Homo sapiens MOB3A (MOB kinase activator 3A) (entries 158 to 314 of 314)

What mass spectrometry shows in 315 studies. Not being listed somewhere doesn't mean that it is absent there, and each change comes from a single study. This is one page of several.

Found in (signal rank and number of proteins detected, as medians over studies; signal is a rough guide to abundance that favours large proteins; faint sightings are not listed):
• hTERT RPE-1 cells [#4600 of 7800 (2 studies, 4300 to 4900)]
• A-498 cells [#4500 of 7400 (1 study)]
• MRC-5 cells (Homo sapiens with Simian adenovirus Y25 with Severe acute respiratory syndrome coronavirus 2) [#4000 of 5900 (1 study)]
• MIA PaCa-2 cells [#4300 of 6800 (5 studies, 1500 to 4800)]
• HCT116 cells [#4400 of 7000 (4 studies, 3900 to 5800)]
• iPSC-derived neuronal cells [#4600 of 7600 (1 study)]
• dermal microvascular endothelial cells [#4300 of 6700 (2 studies, 4100 to 4400)]
• 1BR3-hTERT cells [#4500 of 7400 (1 study)]
• PANC-1 cells [#4800 of 8400 (1 study)]
• mesangial cells [#4400 of 6800 (1 study)]
• HT-29 cells [#4600 of 7500 (1 study)]
• lung [#5300 of 9800 (2 studies, 4300 to 6200)]
• ovarian tumor [#5100 of 8900 (1 study)]
• adrenal gland [#4500 of 6900 (2 studies, 3800 to 5200)]
• LNCaP AI cells [#4500 of 6700 (1 study)]
• lymphoma cell lines [#5200 of 9100 (1 study)]
• NCI-H2030 cells [#4300 of 6200 (1 study)]
• breast tumor [#4500 of 6700 (1 study)]
• OCI-Ly1 cells [#4900 of 7900 (1 study)]
• GP2d cells [#4500 of 6700 (1 study)]
• MEG-01 cells [#4700 of 7400 (1 study)]
• Ishikawa cells [#4500 of 6800 (1 study)]
• 1321N1 cells [#5700 of 11000 (1 study)]
• pericytes [#4400 of 6500 (1 study)]
• kidney tubular epithelial cells [#5300 of 9200 (1 study)]
• LNCaP cells [#4900 of 7700 (2 studies, 4200 to 5500)]
• hepatic stellate cells [#4500 of 6400 (1 study)]
• colorectal tumor [#5600 of 10000 (1 study)]
• synovial membrane [#4600 of 7000 (1 study)]
• iPSC-derived macrophages [#4700 of 7200 (2 studies, 3100 to 6400)]
• colon organoids [#4800 of 7500 (1 study)]
• liver metastasis [#4700 of 7000 (1 study)]
• MEL202 R625G-DEG cells [#5000 of 7900 (1 study)]
• HEK293 cells [#4700 of 7100 (9 studies, middle half 3500 to 5100)]
• trophectoderm-like cells [#5300 of 8600 (1 study)]
• SK-MEL-147 cells [#5100 of 8000 (1 study)]
• induced pluripotent stem cells [#5600 of 9600 (2 studies, 5200 to 5900)]
• BT-549 cells [#4900 of 7200 (2 studies)]
• KBM-7 cells [#5100 of 7500 (1 study)]
• prostate cancer cells [#5400 of 8400 (2 studies, 4100 to 6700)]
• BLM cells [#5200 of 7700 (1 study)]
• HFFF-TERT fibroblasts (Homo sapiens with human cytomegalovirus) [#5100 of 7300 (1 study)]
• NCI-H660 cells [#5900 of 9500 (1 study)]
• embryoid bodies [#5900 of 9500 (1 study)]
• SK-MEL-28 cells [#6400 of 11000 (1 study)]
• SW620 cells [#5500 of 7900 (1 study)]
• ARPE-19 cells [#5600 of 8300 (1 study)]
• iPSC-derived neural cells [#5700 of 8300 (1 study)]
• T-REx-293 cells [#6100 of 8900 (1 study)]
• SNU-C5 cells (Homo sapiens with Escherichia coli) [#6200 of 9100 (1 study)]
• Huh7 cells [#7200 of 11000 (1 study)]
• MDA-MB-468 cells [#7300 of 11000 (1 study)]
• LS180 cells [#7400 of 11000 (1 study)]

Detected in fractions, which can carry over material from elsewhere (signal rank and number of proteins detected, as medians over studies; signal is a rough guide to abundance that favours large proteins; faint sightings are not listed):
• SUM159PT cells, lipid droplets [#170 of 620 (1 study)]
• SU-DHL-5 cells, chromatin [#460 of 3400 (1 study)]
• P493-6 cells, membranes [#770 of 2700 (1 study)]
• angular gyrus, sarkosyl-insoluble fraction [#1900 of 7500 (1 study)]
• IMR-90 cells, insoluble fraction [#2000 of 7300 (1 study)]
• IMR-90 cells, soluble fraction [#2000 of 7100 (1 study)]

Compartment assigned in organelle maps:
• cytosol [U2OS cells, NCI-H1568 cells, HEK293 cells]
• cytosol, including cytoskeleton [U251 cells]

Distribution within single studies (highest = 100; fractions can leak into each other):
• haematopoietic and lymphoid cancer cell lines 100, kidney cancer cell lines 44, central nervous system cancer cell lines 39, urinary tract cancer cells 38, down to pancreas cancer cell lines 22
• MDA-MB-231 cells 100, BT-549 cells 59, HCC1599 cells 51, SUM185PE cells 50, down to HCC1937 cells 35
• Kupffer cells 100, liver sinusoidal endothelial cells 19, hepatic stellate cells 9
• foreskin fibroblasts 100, embryoid bodies 70, embryonic stem cells 48
• foreskin fibroblasts 100, embryoid bodies 81, embryonic stem cells 47
• SD-1 cells 100, MV4-11 cells 67, MOLM-13 cells 59, EOL-1 cells 48, down to HL-60 cells 5
• TALL-104 cells 100, CCRF-SB cells 79, COG-LL-356h cells 69, DND-41 cells 68, down to NALM-6 cells 10
• KYSE-270 cells 100
• HUVEC 100, iPSC-derived endothelial cells 90, induced pluripotent stem cells 12
• Jurkat cells 100, CAL-33 cells 55, HEK293T cells 27, SK-N-AS cells 25
• LPS141 cells 100, Jurkat cells 91, A431 cells 58, NCI-H1975 cells 57, down to SK-MEL-2 cells 22
• fractions of neural stem cells: cytosol 100, whole 78, nucleus 30
• NOMO-1 cells 100, K562 cells 18, MOLM-16 cells 16

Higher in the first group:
• migrasomes purified from human 786-O renal carcinoma cells | ITM2B knockdown vs control | 1.5× (n=3)
• human ASC/TERT1 adipose-derived mesenchymal stem cells carrying an empty vector | osteogenic induction for 14 days vs growth medium (day 0), mock control cells | 1.8× (n=3)
• human cerebral organoids derived from stem cells | day 70 vs day 0 of differentiation | 1.6× (n=4)
• human cerebral organoids derived from stem cells | day 120 vs day 0 of differentiation | 1.4× (n=4)
• 10-week cortical organoids differentiated from human induced pluripotent stem cells vs human induced pluripotent stem cells (UCLiOO017-A-1 line) | cortical organoids (IDMA medium) vs undifferentiated iPSCs | quantified only in IDMA organoid (n=3)
• human neural stem cells differentiated in culture for 14 days vs human neural stem cells in culture | 14 days of differentiation (PBS) vs undifferentiated | 1.9× (n=3)
• embryoid bodies differentiated from human hi12 iPSCs vs human hi12 induced pluripotent stem cells | embryoid bodies vs iPSCs | 1.4× (n=3)
• embryoid bodies differentiated from human H9 embryonic stem cells vs human H9 embryonic stem cells | embryoid body differentiation vs undifferentiated stem cells | 1.4× (n=3)
• embryoid bodies differentiated from human HS980 embryonic stem cells vs human HS980 embryonic stem cells | embryoid body differentiation vs undifferentiated stem cells | 1.7× (n=3)
• human HCC827 lung adenocarcinoma cells | gefitinib-resistant HCC827/GR vs parental HCC827 | 1.6× (n=3)
• human HEK293T cells | chronic heat stress 39 °C for 4 days vs 37 °C, wild type | 1.5× (n=3)
• human HEK293T cells | chronic heat stress 39 °C for 4 days vs 37 °C, Hsp90α knockout | 1.7× (n=3)
• human HL-60 clone 15 cells | sodium butyrate (0.5 mM, 5 days) vs undifferentiated | 2.6× (n=4)
• human HL-60 clone 15 cells | sodium butyrate plus IL-5 (5 days) vs undifferentiated | 2.3× (n=4)
• human hiPSC-derived Ngn2-induced neurons vs human hiPSCs | Ngn2-induced neurons (18 days) vs hiPSCs | 5.4× (n=2)
• H9 human embryonic stem cells differentiating into induced neurons by NGN2 induction | day 1 vs day 0 of neuronal differentiation | 1.5× (n=2)
• H9 human embryonic stem cells differentiating into induced neurons by NGN2 induction | day 2 vs day 0 of neuronal differentiation | 2.3× (n=2)
• H9 human embryonic stem cells differentiating into induced neurons by NGN2 induction | day 4 vs day 0 of neuronal differentiation | 2.9× (n=2)
• H9 human embryonic stem cells differentiating into induced neurons by NGN2 induction | day 6 vs day 0 of neuronal differentiation | 3.6× (n=2); this study has 3 more such comparisons
• human iPSC-derived cells carrying doxycycline-inducible NGN2, cultured feeder-free | day 7 of neuronal induction vs undifferentiated iPSCs | 4.6× (n=3)
• human iPSC-derived cells carrying doxycycline-inducible NGN2, cultured feeder-free | day 14 of neuronal induction vs undifferentiated iPSCs | 3.9× (n=3)
• human iPSC-derived endothelial cells vs human induced pluripotent stem cells | iPSC-derived endothelial cells (day 21) vs undifferentiated iPSCs | 6.6× (n=3)
• human induced pluripotent stem cells differentiated into keratinocytes in culture | day 17 of differentiation vs day 0 | 3× (n=5)
• human NGN3-inducible iPSC-derived neurons (NGN3m line) differentiated in culture | day 3 vs day 0 of doxycycline-induced NGN3 differentiation | quantified only in Day 3 (n=3)
• human NGN3-inducible iPSC-derived neurons (NGN3m line) differentiated in culture | day 5 vs day 0 of doxycycline-induced NGN3 differentiation | quantified only in Day 5 (n=3)
• human Jurkat T cells | activation for 18 h vs unstimulated | 1.9× (n=3)
• human LNCaP cells grown in charcoal-stripped serum medium | 10 nM R1881 vs ethanol vehicle | 1.8× (n=3)
• human MDA-MB-231 breast cancer cells | Melbourne Medium vs conventional DMEM, both in 2D culture | 1.8× (n=4)
• human PC3 prostate cancer cells vs human RWPE-1 benign prostate epithelial cells | PC3 prostate cancer cells vs benign RWPE-1 cells, both in MEM | 1.6× (n=3)
• human ReNcell neural stem cells differentiated into neurons | day 8 vs day 0 of neuronal induction, 2D culture | 1.5× (n=2)
• human SEM B-cell acute lymphoblastic leukemia cells carrying an auxin-inducible degron on CTCF | CTCF degradation by IAA (24 h) vs untreated | 1.4× (n=3)
• human SEM B-cell acute lymphoblastic leukemia cells carrying an auxin-inducible degron on CTCF | CTCF degradation by IAA (48 h) vs untreated | 1.7× (n=3)
• human SU-DHL-6 diffuse large B cell lymphoma cells | DOT1L inhibitor plus EZH2 inhibitor vs DMSO | 1.6× (n=4)
• human SW1222 colorectal cancer cells | hypoxia vs normoxia, both at pH 7.4 | 3.6× (n=3)
• human SW1222 colorectal cancer cells | hypoxia vs normoxia, both at pH 6.4 | 1.9× (n=3)
• human U1 promonocytic cells latently infected with HIV-1 | prostratin vs untreated | 1.7× (n=3)
• human U1 promonocytic cells latently infected with HIV-1 | DON plus prostratin vs untreated | 1.3× (n=3)

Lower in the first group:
• human ALL-SIL T-cell acute lymphoblastic leukemia cells | triciribine (6 h) vs DMSO (6 h) | 1.4× (n=4)
• primary human brain astrocytes cultured from healthy cortical tissue | HIV-1 and SARS-CoV-2 co-infection vs mock | 1.4× (n=3)
• primary B cells isolated from human peripheral blood and cultured | EBV infection (4 days) vs uninfected | 1.4× (n=3)
• primary B cells isolated from human peripheral blood and cultured | EBV infection (7 days) vs uninfected | 1.3× (n=3)
• sorted CD14++CD16- classical blood monocytes of adults | ARDS vs healthy control | 2.4× (n=4)
• human CD4+ T cells isolated from blood and cultured in vitro | iTreg vs Th0 polarization, both at 5 days | 1.3× (n=3)
• FACS-sorted erythroid cells from in vitro differentiation of human CD34+ hematopoietic stem and progenitor cells | polychromatophilic stage vs late basophilic stage | 1.6× (n=4)
• human HEK293T cells | NDUFB10 knockout vs wild type | 1.5× (n=3)
• human HEK293T cells | NDUFS2 knockout vs wild type | 2.3× (n=3)
• human HFF-1 foreskin fibroblasts | HCMV infection (72 h) vs mock, in wild-type cells | quantified only in WT mock 72h (n=4)
• human induced pluripotent stem cells 201B7 vs human dermal fibroblasts HDF1388 in culture | iPSC 201B7 vs parental dermal fibroblasts | 2.9× (n=3)
• human iPSC-derived (KOLF2.1J) neurons differentiated for 21 days | HSV-1 (MOI 0.1, 5 days) vs mock infection | 1.7× (n=3)
• immortalized human KM155C25 skeletal muscle satellite cells | differentiation day 1 (24 h) vs proliferating myoblasts (day -1) | 1.3× (n=3)
• immortalized human KM155C25 skeletal muscle satellite cells | differentiation day 2 (48 h) vs proliferating myoblasts (day -1) | 1.3× (n=3)
• immortalized human KM155C25 skeletal muscle satellite cells | differentiation day 3 (72 h) vs proliferating myoblasts (day -1) | 1.4× (n=3)
• immortalized human KM155C25 skeletal muscle satellite cells | differentiation day 4 (96 h) vs proliferating myoblasts (day -1) | 1.4× (n=3)
• human LNCaP cells | compound T (48 h) vs DMSO | 1.7× (n=3)
• laser-microdissected cells from FFPE lymph node tissue of a patient with composite lymphoma | classical Hodgkin lymphoma cells vs germinal centre B cells | 2.4× (n=4, technical repeats)
• human MDA-MB-231 breast cancer cells | palbociclib (7 days) vs DMSO, serum-free medium for the last 24 h | 1.6× (n=3)
• human MDA-MB-231 breast cancer cells | actinomycin D (18 h) vs untreated | 1.8× (n=5)
• human mesenchymal stem cells during induced adipogenic differentiation | day 2 vs day 0 of adipogenic induction, no inhibitor | 2.3× (n=3)
• extracellular vesicles secreted by human MOLM-14 acute myeloid leukemia cells | 100 nM crenolanib vs DMSO control | 1.8× (n=3)
• extracellular vesicles secreted by human MOLM-14 acute myeloid leukemia cells | 10 nM crenolanib plus 50 nM HPI-1 vs DMSO control | 1.5× (n=3)
• primary human myotubes differentiated in culture from skeletal muscle myoblasts in serum-free medium | IGF1 supplementation vs none, day 5 of differentiation | 2.9× (n=4)
• human OCI-Ly8 diffuse large B cell lymphoma cells | DOT1L inhibitor plus EZH2 inhibitor vs DMSO | 1.7× (n=4)
• human PaTu-8988T pancreatic cancer cells | 5 uM brequinar (24 h) vs DMSO | 1.5× (n=3)
• in vitro differentiated human SGBS adipocytes | rosiglitazone vs DMSO (8 days) | 1.5× (n=3)
• in vitro differentiated human SGBS adipocytes | 10 µM TBBPA vs DMSO (8 days) | 1.6× (n=4)
• PMA-differentiated human THP-1 macrophages | MVA infection (12 h) vs mock-infected (12 h) | 1.3× (n=2)
• PMA-differentiated human THP-1 macrophages | MVA infection with cytosine arabinoside (12 h) vs mock-infected (12 h) | 1.4× (n=2)
• PMA-differentiated human THP-1 macrophages vs human THP-1 cells | PMA-differentiated M0 macrophages vs undifferentiated THP-1 monocytes | 2.4× (n=3)
• human U251 glioblastoma cells under continuous temozolomide treatment | temozolomide for 6 days vs untreated | 1.8× (n=5)
• human U251 glioblastoma cells under continuous temozolomide treatment | temozolomide for 10 days vs untreated | 2.1× (n=5)

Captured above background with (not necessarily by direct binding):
• streptavidin pull-downs from human HEK293 Flp-In cells expressing doxycycline-induced TurboID-NUDT5, grown with adenosine and biotin vs streptavidin pull-downs from human HEK293 Flp-In cells expressing doxycycline-induced TurboID-GFP, grown with adenosine and biotin | TurboID-NUDT5 vs TurboID-GFP | 2.1× (n=3)

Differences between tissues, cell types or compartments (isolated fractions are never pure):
• Homo sapiens CD4+ T cells | nucleus vs cytosol, resting cells | 4.7× lower (n=3)
• Homo sapiens CD4+ T cells | membrane/organelle fraction vs cytosol, resting cells | 3.3× lower (n=3)
• Homo sapiens | foreskin fibroblasts vs H9 embryonic stem cells | 2.1× higher (n=3)
• Homo sapiens | foreskin fibroblasts vs HS980 embryonic stem cells | 2.1× higher (n=3)
• Homo sapiens | HLE cells vs PH5CH hepatocytes | 4.7× higher (n=3)
• Homo sapiens | HUVECs vs iPSCs | 7.6× higher (n=3)
• Homo sapiens | low-density vs normal-density neutrophils, both from G-CSF-treated donors | 3.4× lower (n=6)
• human neural stem cells | nucleus vs cytosol | 3.3× lower (n=4)
• Homo sapiens | PC3 vs 22RV1 cells, both vehicle controls in full medium | 2.2× higher (n=2)

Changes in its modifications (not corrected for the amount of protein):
• S38 phosphorylation (Q96BX8): human MIA PaCa-2 cells | 10% serum (10 min) vs untreated | 3.5× higher (n=4)
• T26 phosphorylation (Q96BX8): human BT-474 cells | 10% serum (10 min) vs untreated | 3.2× higher (n=4)
• T26 phosphorylation (Q96BX8): human HaCaT cells | 10% serum (10 min) vs untreated | 2.8× higher (n=4)